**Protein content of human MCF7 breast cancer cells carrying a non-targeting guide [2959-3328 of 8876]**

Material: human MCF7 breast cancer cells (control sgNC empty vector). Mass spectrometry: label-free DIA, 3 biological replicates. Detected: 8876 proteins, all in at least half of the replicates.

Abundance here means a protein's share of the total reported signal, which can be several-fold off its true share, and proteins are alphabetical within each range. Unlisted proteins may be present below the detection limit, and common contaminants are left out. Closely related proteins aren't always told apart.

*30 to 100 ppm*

| gene | protein name |
| --- | --- |
| AACS | Acetoacetyl-CoA synthetase |
| AATF | Protein AATF |
| ABCB8 | Mitochondrial potassium channel ATP-binding subunit |
| ABHD12 | Lysophosphatidylserine lipase ABHD12 |
| ACOX1 | Peroxisomal acyl-coenzyme A oxidase 1 |
| ACTR10 | Actin-related protein 10 |
| ACTR1B | Beta-centractin |
| ADAM10 | Disintegrin and metalloproteinase domain-containing protein 10 |
| ADPRS | ADP-ribosylhydrolase ARH3 |
| AFG2B | ATPase family gene 2 protein homolog B |
| AGAP3 | Arf-GAP with GTPase, ANK repeat and PH domain-containing protein 3 |
| AKR1C2 | Aldo-keto reductase family 1 member C2 |
| AKT1 | RAC-alpha serine/threonine-protein kinase |
| ALAD | Delta-aminolevulinic acid dehydratase |
| ALDH1A3 | Retinaldehyde dehydrogenase 3 |
| ALKBH4 | Alpha-ketoglutarate-dependent dioxygenase alkB homolog 4 |
| ANKHD1 | Ankyrin repeat and KH domain-containing protein 1 |
| ANKS1A | Ankyrin repeat and SAM domain-containing protein 1A |
| APLP2 | Amyloid beta precursor like protein 2 |
| ARAP1 | Arf-GAP with Rho-GAP domain, ANK repeat and PH domain-containing protein 1 |
| ARMC1 | Armadillo repeat-containing protein 1 |
| ATPAF1 | ATP synthase mitochondrial F1 complex assembly factor 1 |
| AUH | Methylglutaconyl-CoA hydratase, mitochondrial |
| AVL9 | Late secretory pathway protein AVL9 homolog |
| B4GAT1 | Beta-1,4-glucuronyltransferase 1 |
| BAG1 | BAG family molecular chaperone regulator 1 |
| BANF1 | Barrier-to-autointegration factor |
| BCAM | Basal cell adhesion molecule |
| BCL10 | B-cell lymphoma/leukemia 10 |
| BCL2L13 | Bcl-2-like protein 13 |
| BRD1 | Bromodomain-containing protein 1 |
| BRD2 | Bromodomain-containing protein 2 |
| BRD4 | Bromodomain-containing protein 4 |
| BSCL2 | Seipin |
| BUD13 | BUD13 homolog |
| BUD31 | Protein BUD31 homolog |
| C8orf33 | UPF0488 protein C8orf33 |
| C9orf78 | Splicing factor C9orf78 |
| CBFB | Core-binding factor subunit beta |
| CCDC43 | Coiled-coil domain-containing protein 43 |
| CDC26 | Anaphase-promoting complex subunit CDC26 |
| CDC37L1 | Hsp90 co-chaperone Cdc37-like 1 |
| CDC42EP5 | Cdc42 effector protein 5 |
| CDK8 | Cyclin-dependent kinase 8 |
| CIB1 | Calcium and integrin-binding protein 1 |
| CINP | Cyclin-dependent kinase 2-interacting protein |
| CLASP1 | CLIP-associating protein 1 |
| CLIP1 | CAP-Gly domain-containing linker protein 1 |
| CLMN | Calmin |
| CNPY4 | Protein canopy homolog 4 |
| COA7 | Cytochrome c oxidase assembly factor 7 |
| COG2 | Conserved oligomeric Golgi complex subunit 2 |
| COG3 | Conserved oligomeric Golgi complex subunit 3 |
| COG8 | Conserved oligomeric Golgi complex subunit 8 |
| COPS6 | COP9 signalosome complex subunit 6 |
| COQ8A | Atypical kinase COQ8A, mitochondrial |
| CPD | Carboxypeptidase D |
| CPSF3 | Cleavage and polyadenylation specificity factor subunit 3 |
| CREG1 | Protein CREG1 |
| CRTAP | Cartilage-associated protein |
| CRYL1 | Lambda-crystallin homolog |
| CTCF | Transcriptional repressor CTCF |
| CTNND2 | Catenin delta-2 |
| D2HGDH | D-2-hydroxyglutarate dehydrogenase, mitochondrial |
| DCAF13 | DDB1- and CUL4-associated factor 13 |
| DCTD | Deoxycytidylate deaminase |
| DDR1 | Epithelial discoidin domain-containing receptor 1 |
| DERA | Deoxyribose-phosphate aldolase |
| DHX37 | Probable ATP-dependent RNA helicase DHX37 |
| DHX8 | ATP-dependent RNA helicase DHX8 |
| DIDO1 | Death-inducer obliterator 1 |
| DIMT1 | Dimethyladenosine transferase |
| DNAJB11 | DnaJ homolog subfamily B member 11 |
| DNAJC13 | DnaJ homolog subfamily C member 13 |
| DRG2 | Developmentally-regulated GTP-binding protein 2 |
| DSCC1 | Sister chromatid cohesion protein DCC1 |
| DTWD1 | tRNA-uridine aminocarboxypropyltransferase 1 |
| DTWD2 | tRNA-uridine aminocarboxypropyltransferase 2 |
| ECSIT | Evolutionarily conserved signaling intermediate in Toll pathway, mitochondrial |
| EEF1AKMT1 | EEF1A lysine methyltransferase 1 |
| EIF2B5 | Translation initiation factor eIF2B subunit epsilon |
| EIF2D | Eukaryotic translation initiation factor 2D |
| EIF4A2 | Eukaryotic initiation factor 4A-II |
| EIPR1 | EARP and GARP complex-interacting protein 1 |
| EPDR1 | Mammalian ependymin-related protein 1 |
| ERBB2 | Receptor tyrosine-protein kinase erbB-2 |
| ERLEC1 | Endoplasmic reticulum lectin 1 |
| EXD2 | Exonuclease 3'-5' domain-containing protein 2 |
| EXOC7 | Exocyst complex component 7 |
| EXOC8 | Exocyst complex component 8 |
| FADS1 | Acyl-CoA (8-3)-desaturase |
| FAM20B | Glycosaminoglycan xylosylkinase |
| FAM8A1 | Protein FAM8A1 |
| FAM91A1 | Protein FAM91A1 |
| FBRS | Probable fibrosin-1 |
| FDX1 | Adrenodoxin, mitochondrial |
| FHIP2A | FHF complex subunit HOOK interacting protein 2A |
| FHL2 | Four and a half LIM domains protein 2 |
| FN1 | Fibronectin |
| FN3KRP | Ketosamine-3-kinase |
| FOXJ3 | Forkhead box protein J3 |
| FREM2 | FRAS1-related extracellular matrix protein 2 |
| FRG1 | Protein FRG1 |
| FRMD8 | FERM domain-containing protein 8 |
| GABPA | GA-binding protein alpha chain |
| GADD45GIP1 | Large ribosomal subunit protein mL64 |
| GALK2 | N-acetylgalactosamine kinase |
| GALNT6 | Polypeptide N-acetylgalactosaminyltransferase 6 |
| GDAP1 | Ganglioside-induced differentiation-associated protein 1 |
| GDE1 | Glycerophosphodiester phosphodiesterase 1 |
| GDPD1 | Lysophospholipase D GDPD1 |
| GEMIN2 | Gem-associated protein 2 |
| GGCX | Vitamin K-dependent gamma-carboxylase |
| GIGYF2 | GRB10-interacting GYF protein 2 |
| GINS1 | DNA replication complex GINS protein PSF1 |
| GINS3 | DNA replication complex GINS protein PSF3 |
| GMEB2 | Glucocorticoid modulatory element-binding protein 2 |
| GNAQ | Guanine nucleotide-binding protein G(q) subunit alpha |
| GOLGA4 | Golgin subfamily A member 4 |
| GOLGA7 | Golgin subfamily A member 7 |
| GOLGB1 | Golgin subfamily B member 1 |
| GRIPAP1 | GRIP1-associated protein 1 |
| GRK2 | Beta-adrenergic receptor kinase 1 |
| GSDMD | Gasdermin-D |
| GSK3B | Glycogen synthase kinase-3 beta |
| GTF3C5 | General transcription factor 3C polypeptide 5 |
| HAUS6 | HAUS augmin-like complex subunit 6 |
| HBS1L | HBS1-like protein |
| HDAC1 | Histone deacetylase 1 |
| HELLS | Lymphoid-specific helicase |
| HERC2 | E3 ubiquitin-protein ligase HERC2 |
| HERC4 | Probable E3 ubiquitin-protein ligase HERC4 |
| HEXIM2 | Protein HEXIM2 |
| HIP1R | Huntingtin-interacting protein 1-related protein |
| HK2 | Hexokinase-2 |
| HMMR | Hyaluronan mediated motility receptor |
| HOOK2 | Protein Hook homolog 2 |
| HS1BP3 | HCLS1-binding protein 3 |
| HS2ST1 | Heparan sulfate 2-O-sulfotransferase 1 |
| HTATIP2 | Protein HTATIP2 |
| IGSF3 | Immunoglobulin superfamily member 3 |
| INTS1 | Integrator complex subunit 1 |
| INTS8 | Integrator complex subunit 8 |
| ISY1 | Pre-mRNA-splicing factor ISY1 homolog |
| ITCH | E3 ubiquitin-protein ligase Itchy homolog |
| ITPRID2 | Protein ITPRID2 |
| JUNB | Transcription factor JunB |
| KCNAB2 | Voltage-gated potassium channel subunit beta-2 |
| KDM2A | Lysine-specific demethylase 2A |
| KDM3B | Lysine-specific demethylase 3B |
| KEAP1 | Kelch-like ECH-associated protein 1 |
| KIF11 | Kinesin-like protein KIF11 |
| KIF3A | Kinesin-like protein KIF3A |
| KIN | DNA/RNA-binding protein KIN17 |
| L1RE1 | LINE-1 retrotransposable element ORF1 protein |
| L2HGDH | L-2-hydroxyglutarate dehydrogenase, mitochondrial |
| LENG9 | Leukocyte receptor cluster member 9 |
| LGALSL | Galectin-related protein |
| LIPA | Lysosomal acid lipase/cholesteryl ester hydrolase |
| LMCD1 | LIM and cysteine-rich domains protein 1 |
| LRCH1 | Leucine-rich repeat and calponin homology domain-containing protein 1 |
| LSM4 | U6 snRNA-associated Sm-like protein LSm4 |
| LTN1 | E3 ubiquitin-protein ligase listerin |
| LYPD3 | Ly6/PLAUR domain-containing protein 3 |
| LYPLA2 | Acyl-protein thioesterase 2 |
| MAGOH | Protein mago nashi homolog |
| MAP2K3 | Dual specificity mitogen-activated protein kinase kinase 3 |
| MAP7 | Ensconsin |
| MAPK1 | Mitogen-activated protein kinase 1 |
| MARCHF5 | E3 ubiquitin-protein ligase MARCHF5 |
| MBD2 | Methyl-CpG-binding domain protein 2 |
| MBNL1 | Muscleblind-like protein 1 |
| MCCC1 | Methylcrotonoyl-CoA carboxylase subunit alpha, mitochondrial |
| MCEE | Methylmalonyl-CoA epimerase, mitochondrial |
| MCMBP | Mini-chromosome maintenance complex-binding protein |
| MED14 | Mediator of RNA polymerase II transcription subunit 14 |
| MED23 | Mediator of RNA polymerase II transcription subunit 23 |
| METAP1 | Methionine aminopeptidase 1 |
| METTL26 | Methyltransferase-like 26 |
| MGA | MAX gene-associated protein |
| MIDEAS | Mitotic deacetylase-associated SANT domain protein |
| MIEN1 | Migration and invasion enhancer 1 |
| MIOS | GATOR2 complex protein MIOS |
| MKRN2 | E3 ubiquitin-protein ligase makorin-2 |
| MMADHC | Cobalamin trafficking protein CblD |
| MPI | Mannose-6-phosphate isomerase |
| MRPS10 | Small ribosomal subunit protein uS10m |
| MRPS11 | Small ribosomal subunit protein uS11m |
| MRPS31 | Small ribosomal subunit protein mS31 |
| MSRB2 | Methionine-R-sulfoxide reductase B2, mitochondrial |
| MTIF2 | Translation initiation factor IF-2, mitochondrial |
| MTM1 | Myotubularin |
| MTMR3 | Phosphatidylinositol-3,5-bisphosphate 3-phosphatase MTMR3 |
| MTOR | Serine/threonine-protein kinase mTOR |
| MTX2 | Metaxin-2 |
| MTX3 | Metaxin-3 |
| MVP | Major vault protein |
| NABP1 | SOSS complex subunit B2 |
| NARS2 | Asparaginyl-tRNA synthetase |
| NBN | Nibrin |
| NCKIPSD | NCK-interacting protein with SH3 domain |
| NCLN | BOS complex subunit NCLN |
| NDUFA2 | NADH dehydrogenase [ubiquinone] 1 alpha subcomplex subunit 2 |
| NDUFA7 | NADH dehydrogenase [ubiquinone] 1 alpha subcomplex subunit 7 |
| NDUFB9 | NADH dehydrogenase [ubiquinone] 1 beta subcomplex subunit 9 |
| NECAP2 | Adaptin ear-binding coat-associated protein 2 |
| NELFE | Negative elongation factor E |
| NGDN | Neuroguidin |
| NIP7 | 60S ribosome subunit biogenesis protein NIP7 homolog |
| NKRF | NF-kappa-B-repressing factor |
| NOA1 | Nitric oxide-associated protein 1 |
| NOL10 | Nucleolar protein 10 |
| NOM1 | Nucleolar MIF4G domain-containing protein 1 |
| NT5DC2 | 5'-nucleotidase domain-containing protein 2 |
| NUFIP2 | FMR1-interacting protein NUFIP2 |
| OGA | Protein O-GlcNAcase |
| OVCA2 | Esterase OVCA2 |
| P4HTM | Transmembrane prolyl 4-hydroxylase |
| PACSIN1 | Protein kinase C and casein kinase substrate in neurons protein 1 |
| PADI2 | Protein-arginine deiminase type-2 |
| PALS1 | Protein PALS1 |
| PANK4 | 4'-phosphopantetheine phosphatase |
| PARD3 | Partitioning defective 3 homolog |
| PCBD1 | Pterin-4-alpha-carbinolamine dehydratase |
| PCF11 | Pre-mRNA cleavage complex 2 protein Pcf11 |
| PCYOX1L | Prenylcysteine oxidase 1-like |
| PDCD2 | Programmed cell death protein 2 |
| PDCL | Phosducin-like protein |
| PDE6D | Retinal rod rhodopsin-sensitive cGMP 3',5'-cyclic phosphodiesterase subunit delta |
| PDHX | Pyruvate dehydrogenase protein X component, mitochondrial |
| PHC2 | Polyhomeotic-like protein 2 |
| PHF23 | PHD finger protein 23 |
| PHKB | Phosphorylase b kinase regulatory subunit beta |
| PIGK | GPI-anchor transamidase |
| PIK3R2 | Phosphatidylinositol 3-kinase regulatory subunit beta |
| PIN1 | Peptidyl-prolyl cis-trans isomerase NIMA-interacting 1 |
| PLK1 | Serine/threonine-protein kinase PLK1 |
| PLPBP | Pyridoxal phosphate homeostasis protein |
| PML | Protein PML |
| POFUT1 | GDP-fucose protein O-fucosyltransferase 1 |
| POGLUT3 | Protein O-glucosyltransferase 3 |
| POLD4 | DNA polymerase delta subunit 4 |
| POLG2 | DNA polymerase subunit gamma-2 |
| POLR2J/POLR2J3 | DNA-directed RNA polymerase II subunit RPB11-a |
| POLR3C | DNA-directed RNA polymerase III subunit RPC3 |
| POLR3E | DNA-directed RNA polymerase III subunit RPC5 |
| PPCDC | Phosphopantothenoylcysteine decarboxylase |
| PPP1R3D | Protein phosphatase 1 regulatory subunit 3D |
| PPP1R8 | Nuclear inhibitor of protein phosphatase 1 |
| PRAF2 | PRA1 family protein 2 |
| PRIM1 | DNA primase small subunit |
| PRKAR2B | cAMP-dependent protein kinase type II-beta regulatory subunit |
| PSMB9 | Proteasome subunit beta type-9 |
| PTPMT1 | Phosphatidylglycerophosphatase and protein-tyrosine phosphatase 1 |
| PXMP4 | Peroxisomal membrane protein 4 |
| QPCTL | Glutaminyl-peptide cyclotransferase-like protein |
| RAB29 | Ras-related protein Rab-7L1 |
| RAB3GAP1 | Rab3 GTPase-activating protein catalytic subunit |
| RAB4B | Ras-related protein Rab-4B |
| RABGEF1 | Rab5 GDP/GTP exchange factor |
| RALB | Ras-related protein Ral-B |
| RARS2 | Probable arginine--tRNA ligase, mitochondrial |
| RBFA | Putative ribosome-binding factor A, mitochondrial |
| RBM27 | RNA-binding protein 27 |
| RBM34 | RNA-binding protein 34 |
| RCC1L | RCC1-like G exchanging factor-like protein |
| REPIN1 | DNA-binding protein REPIN1 |
| RETREG3 | Reticulophagy regulator 3 |
| RFX5 | DNA-binding protein RFX5 |
| RING1 | E3 ubiquitin-protein ligase RING1 |
| RIPK1 | Receptor-interacting serine/threonine-protein kinase 1 |
| RNF113A | E3 ubiquitin-protein ligase RNF113A |
| RPAP3 | RNA polymerase II-associated protein 3 |
| RPL36A | Large ribosomal subunit protein eL42 |
| RPL36AL | Ribosomal protein eL42-like |
| RPP25L | Ribonuclease P protein subunit p25-like protein |
| RPP40 | Ribonuclease P protein subunit p40 |
| RPRD1A | Regulation of nuclear pre-mRNA domain-containing protein 1A |
| RPS29 | Small ribosomal subunit protein uS14 |
| RPS6KB2 | Ribosomal protein S6 kinase beta-2 |
| RRAS | Ras-related protein R-Ras |
| SAAL1 | Protein SAAL1 |
| SCO2 | Protein SCO2 homolog, mitochondrial |
| SCRN2 | Secernin-2 |
| SEC24D | Protein transport protein Sec24D |
| SEC63 | Translocation protein SEC63 homolog |
| SEPTIN11 | Septin-11 |
| SEPTIN2 | Septin-2 |
| SETD1A | Histone-lysine N-methyltransferase SETD1A |
| SETD3 | Actin-histidine N-methyltransferase |
| SFXN3 | Sideroflexin-3 |
| SIGIRR | Single Ig IL-1-related receptor |
| SIKE1 | Suppressor of IKBKE 1 |
| SIL1 | Nucleotide exchange factor SIL1 |
| SIN3A | Paired amphipathic helix protein Sin3a |
| SIRT1 | NAD-dependent protein deacetylase sirtuin-1 |
| SLC35E1 | Solute carrier family 35 member E1 |
| SLC39A6 | Zinc transporter ZIP6 |
| SLC5A6 | Sodium-dependent multivitamin transporter |
| SMAGP | Small cell adhesion glycoprotein |
| SMAP2 | Stromal membrane-associated protein 2 |
| SMG9 | Nonsense-mediated mRNA decay factor SMG9 |
| SNCG | Gamma-synuclein |
| SNF8 | Vacuolar-sorting protein SNF8 |
| SNRNP27 | U4/U6.U5 small nuclear ribonucleoprotein 27 kDa protein |
| SPC24 | Kinetochore protein Spc24 |
| SPECC1 | Cytospin-B |
| SRRM1 | Serine/arginine repetitive matrix protein 1 |
| SRXN1 | Sulfiredoxin-1 |
| STAP2 | Signal-transducing adaptor protein 2 |
| STAT3 | Signal transducer and activator of transcription 3 |
| STK24 | Serine/threonine-protein kinase 24 |
| STK38 | Serine/threonine-protein kinase 38 |
| STK39 | STE20/SPS1-related proline-alanine-rich protein kinase |
| STXBP3 | Syntaxin-binding protein 3 |
| SUDS3 | Sin3 histone deacetylase corepressor complex component SDS3 |
| SUGP1 | SURP and G-patch domain-containing protein 1 |
| SUGP2 | SURP and G-patch domain-containing protein 2 |
| SUN1 | SUN domain-containing protein 1 |
| SVIL | Supervillin |
| TARS3 | Threonine--tRNA ligase 2, cytoplasmic |
| TAX1BP1 | Tax1-binding protein 1 |
| TBC1D15 | TBC1 domain family member 15 |
| TBC1D5 | TBC1 domain family member 5 |
| TBK1 | Serine/threonine-protein kinase TBK1 |
| TCEA3 | Transcription elongation factor A protein 3 |
| TCF25 | Ribosome quality control complex subunit TCF25 |
| TDRKH | Tudor and KH domain-containing protein |
| TFIP11 | Tuftelin-interacting protein 11 |
| THOC7 | THO complex subunit 7 |
| TIGAR | Fructose-2,6-bisphosphatase TIGAR |
| TIMM21 | Mitochondrial import inner membrane translocase subunit Tim21 |
| TIMMDC1 | Complex I assembly factor TIMMDC1, mitochondrial |
| TJP1 | Tight junction protein 1 |
| TMEM126A | Transmembrane protein 126A |
| TMEM126B | Complex I assembly factor TMEM126B, mitochondrial |
| TMEM209 | Transmembrane protein 209 |
| TMUB2 | Transmembrane and ubiquitin-like domain-containing protein 2 |
| TMX4 | Thioredoxin-related transmembrane protein 4 |
| TRAPPC3 | Trafficking protein particle complex subunit 3 |
| TRAPPC4 | Trafficking protein particle complex subunit 4 |
| TRIM27 | Zinc finger protein RFP |
| TRIM56 | E3 ubiquitin-protein ligase TRIM56 |
| TRIP10 | Cdc42-interacting protein 4 |
| TRMU | Mitochondrial tRNA-specific 2-thiouridylase 1 |
| TSNAX | Translin-associated protein X |
| TUBGCP3 | Gamma-tubulin complex component 3 |
| TXLNG | Gamma-taxilin |
| UHRF2 | E3 ubiquitin-protein ligase UHRF2 |
| UQCC2 | Ubiquinol-cytochrome c reductase complex assembly factor 2 |
| URGCP | Up-regulator of cell proliferation |
| UTP15 | U3 small nucleolar RNA-associated protein 15 homolog |
| VAMP8 | Vesicle-associated membrane protein 8 |
| VPS11 | Vacuolar protein sorting-associated protein 11 homolog |
| VPS13C | Intermembrane lipid transfer protein VPS13C |
| VPS18 | Vacuolar protein sorting-associated protein 18 homolog |
| VPS33A | Vacuolar protein sorting-associated protein 33A |
| WBP2 | WW domain-binding protein 2 |
| WDR46 | WD repeat-containing protein 46 |
| WDR75 | WD repeat-containing protein 75 |
| XPO4 | Exportin-4 |
| XRCC1 | DNA repair protein XRCC1 |
| YIF1A | Protein YIF1A |
| YKT6 | Synaptobrevin homolog YKT6 |
| ZBTB10 | Zinc finger and BTB domain-containing protein 10 |
| ZBTB7A | Zinc finger and BTB domain-containing protein 7A |
| ZBTB7B | Zinc finger and BTB domain-containing protein 7B |
| ZMYND8 | MYND-type zinc finger-containing chromatin reader ZMYND8 |
| ZNF346 | Zinc finger protein 346 |
| ZW10 | Centromere/kinetochore protein zw10 homolog |